**CD630_34060 – Iron-only hydrogenase,electron-transferring subunit HymB-like in Clostridioides difficile [Q180Q4]**

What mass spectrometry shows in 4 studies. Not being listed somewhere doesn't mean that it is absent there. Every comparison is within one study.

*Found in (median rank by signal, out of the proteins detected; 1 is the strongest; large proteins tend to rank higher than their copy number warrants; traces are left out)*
cultured cells (Clostridioides difficile with Agathobacter rectalis); #90 of 1700 (1 study)
cultured cells; #320 of 1600 (3 studies, 76 to 680)

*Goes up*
spores of Clostridioides difficile 630 vs vegetative cells of Clostridioides difficile 630 grown in culture; spores vs vegetative cells: 30-fold (n=3)